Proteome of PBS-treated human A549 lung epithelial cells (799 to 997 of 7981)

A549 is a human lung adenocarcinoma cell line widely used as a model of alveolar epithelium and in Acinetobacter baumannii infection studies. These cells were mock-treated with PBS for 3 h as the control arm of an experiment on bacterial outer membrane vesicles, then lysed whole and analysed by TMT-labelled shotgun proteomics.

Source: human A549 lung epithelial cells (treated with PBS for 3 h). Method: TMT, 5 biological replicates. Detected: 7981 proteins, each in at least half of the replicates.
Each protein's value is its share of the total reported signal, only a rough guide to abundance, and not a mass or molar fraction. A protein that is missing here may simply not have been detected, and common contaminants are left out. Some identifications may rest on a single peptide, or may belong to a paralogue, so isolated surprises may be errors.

| Gene | Name | Share (%) |
| --- | --- | --- |
| hsa:6429 |  | 0.03 |
| UTP20 | Small subunit processome component 20 homolog | 0.03 |
| QARS1 | Glutamine--tRNA ligase | 0.03 |
| TACC3 | Transforming acidic coiled-coil-containing protein 3 | 0.03 |
| MARCKS | Myristoylated alanine-rich C-kinase substrate | 0.03 |
| JPT2 | Jupiter microtubule associated homolog 2 | 0.03 |
| PFDN6 | Prefoldin subunit 6 | 0.03 |
| ROCK1 | Rho-associated protein kinase 1 | 0.03 |
| TFAM | Transcription factor A, mitochondrial | 0.03 |
| STAT1 | Signal transducer and activator of transcription 1-alpha/beta | 0.03 |
| FBL | rRNA 2'-O-methyltransferase fibrillarin | 0.03 |
| NLN | Neurolysin, mitochondrial | 0.03 |
| LETM1 | Mitochondrial proton/calcium exchanger protein | 0.03 |
| B4DSE9 |  | 0.03 |
| DNM2 | Dynamin-2 | 0.03 |
| OAT | Ornithine aminotransferase, mitochondrial | 0.03 |
| SYNM | Synemin | 0.03 |
| USO1 | General vesicular transport factor p115 | 0.03 |
| COX5B | Cytochrome c oxidase subunit 5B, mitochondrial | 0.03 |
| hsa:10096 |  | 0.03 |
| A4GUK4 |  | 0.03 |
| PDHB | Pyruvate dehydrogenase E1 component subunit beta, mitochondrial | 0.03 |
| FUS | RNA-binding protein FUS | 0.03 |
| NOMO1 | BOS complex subunit NOMO1 | 0.03 |
| DIAPH1 | Protein diaphanous homolog 1 | 0.03 |
| hsa:55269 |  | 0.03 |
| KYNU | Kynureninase | 0.03 |
| SBDS | Ribosome maturation protein SBDS | 0.03 |
| GLO1 | Lactoylglutathione lyase | 0.03 |
| CD109 | CD109 antigen | 0.03 |
| KIAA1217 | Sickle tail protein homolog | 0.03 |
| ARPC2 | Actin-related protein 2/3 complex subunit 2 | 0.03 |
| CCDC124 | Coiled-coil domain-containing protein 124 | 0.03 |
| AK3 | GTP:AMP phosphotransferase AK3, mitochondrial | 0.03 |
| OGT | UDP-N-acetylglucosamine--peptide N-acetylglucosaminyltransferase 110 kDa subunit | 0.03 |
| hsa:9958 |  | 0.03 |
| ELOB | Elongin-B | 0.03 |
| SMARCC1 | SWI/SNF complex subunit SMARCC1 | 0.029 |
| SPART | Spartin | 0.029 |
| MRPS22 | Small ribosomal subunit protein mS22 | 0.029 |
| PARD3 | Partitioning defective 3 homolog | 0.029 |
| PSMA3 | Proteasome subunit alpha type-3 | 0.029 |
| KIAA1671 | Uncharacterized protein KIAA1671 | 0.029 |
| USP9X | Ubiquitin carboxyl-terminal hydrolase 9X | 0.029 |
| ALDH3A2 | Aldehyde dehydrogenase family 3 member A2 | 0.029 |
| GOLGA2 | Golgin subfamily A member 2 | 0.029 |
| SCAF11 | Protein SCAF11 | 0.029 |
| RPL13 | Large ribosomal subunit protein eL13 | 0.029 |
| A6NF25 |  | 0.029 |
| COPS4 | COP9 signalosome complex subunit 4 | 0.029 |
| hsa:55596 |  | 0.029 |
| CAPZB | F-actin-capping protein subunit beta | 0.029 |
| BRD4 | Bromodomain-containing protein 4 | 0.029 |
| MACROH2A1 | Core histone macro-H2A.1 | 0.029 |
| ALDH1B1 | Aldehyde dehydrogenase X, mitochondrial | 0.029 |
| CTNNBL1 | Beta-catenin-like protein 1 | 0.029 |
| hsa:6201 |  | 0.029 |
| IMPA1 | Inositol monophosphatase 1 | 0.029 |
| SCFD1 | Sec1 family domain-containing protein 1 | 0.029 |
| HMGCS1 | Hydroxymethylglutaryl-CoA synthase, cytoplasmic | 0.029 |
| SLC25A24 | Mitochondrial adenyl nucleotide antiporter SLC25A24 | 0.029 |
| A6NMX0 |  | 0.029 |
| RCC2 | Protein RCC2 | 0.029 |
| EIF3F | Eukaryotic translation initiation factor 3 subunit F | 0.029 |
| CACYBP | Calcyclin-binding protein | 0.029 |
| SPDL1 | Protein Spindly | 0.029 |
| BICD2 | Protein bicaudal D homolog 2 | 0.029 |
| DNAJC2 | DnaJ homolog subfamily C member 2 | 0.029 |
| EHD1 | EH domain-containing protein 1 | 0.029 |
| INCENP | Inner centromere protein | 0.029 |
| CDK1 | Cyclin-dependent kinase 1 | 0.029 |
| PDHA1 | Pyruvate dehydrogenase E1 component subunit alpha, somatic form, mitochondrial | 0.029 |
| EFHD2 | EF-hand domain-containing protein D2 | 0.029 |
| ACSL4 | Long-chain-fatty-acid--CoA ligase 4 | 0.029 |
| PBK | Lymphokine-activated killer T-cell-originated protein kinase | 0.029 |
| MDC1 | Mediator of DNA damage checkpoint protein 1 | 0.029 |
| RO60 | RNA-binding protein RO60 | 0.029 |
| THUMPD1 | THUMP domain-containing protein 1 | 0.029 |
| CAPNS1 | Calpain small subunit 1 | 0.029 |
| hsa:121457 |  | 0.029 |
| SEPTIN7 | Septin-7 | 0.029 |
| MIA2 | Melanoma inhibitory activity protein 2 | 0.029 |
| BUB3 | Mitotic checkpoint protein BUB3 | 0.029 |
| ABCE1 | ATP-binding cassette sub-family E member 1 | 0.029 |
| USP47 | Ubiquitin carboxyl-terminal hydrolase 47 | 0.029 |
| DSG2 | Desmoglein-2 | 0.029 |
| RPS16 | Small ribosomal subunit protein uS9 | 0.029 |
| ATRX | Transcriptional regulator ATRX | 0.029 |
| RNH1 | Ribonuclease inhibitor | 0.029 |
| DNM1L | Dynamin-1-like protein | 0.029 |
| B5BUF3 |  | 0.029 |
| PLOD2 | Procollagen-lysine,2-oxoglutarate 5-dioxygenase 2 | 0.029 |
| hsa:55035 |  | 0.029 |
| TXNL1 | Thioredoxin-like protein 1 | 0.029 |
| CHAF1A | Chromatin assembly factor 1 subunit A | 0.028 |
| RPL19 | Large ribosomal subunit protein eL19 | 0.028 |
| A1L4B0 |  | 0.028 |
| G3BP2 | Ras GTPase-activating protein-binding protein 2 | 0.028 |
| hsa:70 |  | 0.028 |
| NDUFV1 | NADH dehydrogenase [ubiquinone] flavoprotein 1, mitochondrial | 0.028 |
| ITGAV | Integrin alpha-V | 0.028 |
| CKB | Creatine kinase B-type | 0.028 |
| HSPA2 | Heat shock-related 70 kDa protein 2 | 0.028 |
| ME1 | NADP-dependent malic enzyme | 0.028 |
| EIF3E | Eukaryotic translation initiation factor 3 subunit E | 0.028 |
| NUP205 | Nuclear pore complex protein Nup205 | 0.028 |
| ZPR1 | Zinc finger protein ZPR1 | 0.028 |
| MYO18A | Unconventional myosin-XVIIIa | 0.028 |
| hsa:54443 |  | 0.028 |
| DLST | Dihydrolipoyllysine-residue succinyltransferase component of 2-oxoglutarate dehydrogenase complex, mitochondrial | 0.028 |
| RPA1 | Replication protein A 70 kDa DNA-binding subunit | 0.028 |
| HMGB3 | High mobility group protein B3 | 0.028 |
| SPECC1 | Cytospin-B | 0.028 |
| RNPEP | Aminopeptidase B | 0.028 |
| B4E0G6 |  | 0.028 |
| PRKAR1A | cAMP-dependent protein kinase type I-alpha regulatory subunit | 0.028 |
| AKAP9 | A-kinase anchor protein 9 | 0.028 |
| OS9 | Protein OS-9 | 0.028 |
| B4DR64 |  | 0.028 |
| BAZ1B | Tyrosine-protein kinase BAZ1B | 0.028 |
| SH3KBP1 | SH3 domain-containing kinase-binding protein 1 | 0.028 |
| B3KNW2 |  | 0.028 |
| CBX5 | Chromobox protein homolog 5 | 0.028 |
| GTF2E2 | Transcription initiation factor IIE subunit beta | 0.028 |
| MRE11 | Double-strand break repair protein MRE11 | 0.028 |
| TRIM25 | E3 ubiquitin/ISG15 ligase TRIM25 | 0.028 |
| ELOA | Elongin-A | 0.028 |
| NIT2 | Omega-amidase NIT2 | 0.028 |
| ATP2B1 | Plasma membrane calcium-transporting ATPase 1 | 0.028 |
| hsa:6165 |  | 0.028 |
| HGS | Hepatocyte growth factor-regulated tyrosine kinase substrate | 0.028 |
| CNOT1 | CCR4-NOT transcription complex subunit 1 | 0.028 |
| CLINT1 | Clathrin interactor 1 | 0.028 |
| PPME1 | Protein phosphatase methylesterase 1 | 0.028 |
| B4DXE2 |  | 0.028 |
| HSDL2 | Hydroxysteroid dehydrogenase-like protein 2 | 0.028 |
| SNX1 | Sorting nexin-1 | 0.028 |
| RBM22 | Pre-mRNA-splicing factor RBM22 | 0.028 |
| PNP | Purine nucleoside phosphorylase | 0.028 |
| RANBP1 | Ran-specific GTPase-activating protein | 0.028 |
| EIF3L | Eukaryotic translation initiation factor 3 subunit L | 0.027 |
| CDH17 | Cadherin-17 | 0.027 |
| EBNA1BP2 | Probable rRNA-processing protein EBP2 | 0.027 |
| GDI1 | Rab GDP dissociation inhibitor alpha | 0.027 |
| UHRF1 | E3 ubiquitin-protein ligase UHRF1 | 0.027 |
| PHF3 | PHD finger protein 3 | 0.027 |
| TPD52L2 | Tumor protein D54 | 0.027 |
| TACC1 | Transforming acidic coiled-coil-containing protein 1 | 0.027 |
| TSR1 | Pre-rRNA-processing protein TSR1 homolog | 0.027 |
| RCC1 | Regulator of chromosome condensation | 0.027 |
| BOP1 | Ribosome biogenesis protein BOP1 | 0.027 |
| ALDH18A1 | Delta-1-pyrroline-5-carboxylate synthase | 0.027 |
| UBA6 | Ubiquitin-like modifier-activating enzyme 6 | 0.027 |
| PUM3 | Pumilio homolog 3 | 0.027 |
| MYL6 | Myosin light polypeptide 6 | 0.027 |
| CAPZA1 | F-actin-capping protein subunit alpha-1 | 0.027 |
| GNL2 | Nucleolar GTP-binding protein 2 | 0.027 |
| LRPAP1 | Alpha-2-macroglobulin receptor-associated protein | 0.027 |
| LARP4 | La-related protein 4 | 0.027 |
| ADRM1 | Proteasomal ubiquitin receptor ADRM1 | 0.027 |
| RPL32 | Large ribosomal subunit protein eL32 | 0.027 |
| EIF3G | Eukaryotic translation initiation factor 3 subunit G | 0.027 |
| PARN | Poly(A)-specific ribonuclease PARN | 0.027 |
| NACA | Nascent polypeptide-associated complex subunit alpha, muscle-specific form | 0.027 |
| HDGFL2 | Hepatoma-derived growth factor-related protein 2 | 0.027 |
| hsa:23013 |  | 0.027 |
| USP10 | Ubiquitin carboxyl-terminal hydrolase 10 | 0.027 |
| PMM2 | Phosphomannomutase 2 | 0.027 |
| MCTS1 | Malignant T-cell-amplified sequence 1 | 0.027 |
| B2R4F0 |  | 0.027 |
| CCDC6 | Coiled-coil domain-containing protein 6 | 0.027 |
| WDHD1 | WD repeat and HMG-box DNA-binding protein 1 | 0.027 |
| MPST | 3-mercaptopyruvate sulfurtransferase | 0.027 |
| BPNT1 | 3'(2'),5'-bisphosphate nucleotidase 1 | 0.027 |
| TRMT10C | tRNA methyltransferase 10 homolog C | 0.027 |
| UBE2V2 | Ubiquitin-conjugating enzyme E2 variant 2 | 0.027 |
| RBM34 | RNA-binding protein 34 | 0.027 |
| TOR1AIP1 | Torsin-1A-interacting protein 1 | 0.027 |
| SLC4A1AP | Kanadaptin | 0.026 |
| EIF2D | Eukaryotic translation initiation factor 2D | 0.026 |
| PALS2 | Protein PALS2 | 0.026 |
| TACC2 | Transforming acidic coiled-coil-containing protein 2 | 0.026 |
| A8K0N2 |  | 0.026 |
| STK4 | Serine/threonine-protein kinase 4 | 0.026 |
| A8K6W4 |  | 0.026 |
| CDCA2 | Cell division cycle-associated protein 2 | 0.026 |
| RBM4 | RNA-binding protein 4 | 0.026 |
| PDHX | Pyruvate dehydrogenase protein X component, mitochondrial | 0.026 |
| A8K745 |  | 0.026 |
| RPL12 | Large ribosomal subunit protein uL11 | 0.026 |
| NEMF | Ribosome quality control complex subunit NEMF | 0.026 |
| IRF2BPL | Probable E3 ubiquitin-protein ligase IRF2BPL | 0.026 |
| PAFAH1B1 | Platelet-activating factor acetylhydrolase IB subunit beta | 0.026 |
| SQOR | Sulfide:quinone oxidoreductase, mitochondrial | 0.026 |
| ANXA3 | Annexin A3 | 0.026 |
| ITPA | Inosine triphosphate pyrophosphatase | 0.026 |
| HEXB | Beta-hexosaminidase subunit beta | 0.026 |
| SRRM1 | Serine/arginine repetitive matrix protein 1 | 0.026 |
| BMS1 | Ribosome biogenesis protein BMS1 homolog | 0.026 |